**Staphylococcus aureus SAUSA300_1683 – Chorismate mutase/phospho-2-dehydro-3-deoxyheptonate aldolase**

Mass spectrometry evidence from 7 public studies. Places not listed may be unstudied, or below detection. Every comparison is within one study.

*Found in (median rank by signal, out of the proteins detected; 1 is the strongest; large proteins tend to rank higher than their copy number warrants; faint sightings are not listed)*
  cultured cells [#320 of 1400 (7 studies, 150 to 470)]

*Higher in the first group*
  Staphylococcus aureus USA300 LAC wild-type cells grown in TSB | 500 µM 2,2-dipyridyl (6 h) vs untreated | 1.7x (n=3)
  Staphylococcus aureus USA300 JE2 cultures in BHI broth | cefazolin (16 µg/mL) vs untreated | 1.8x (n=3)
  Staphylococcus aureus JE2 (MRSA) cultures grown on agar | growth on bovine serum vs growth on BHI | 6.8x (n=5)
  Staphylococcus aureus JE2 (MRSA) cultures grown on agar | growth in milk vs growth on BHI | 1.9x (n=5)

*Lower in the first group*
  Staphylococcus aureus JE2 (MRSA) cultures grown on agar | growth in milk vs growth on bovine serum | 3.2x (n=5)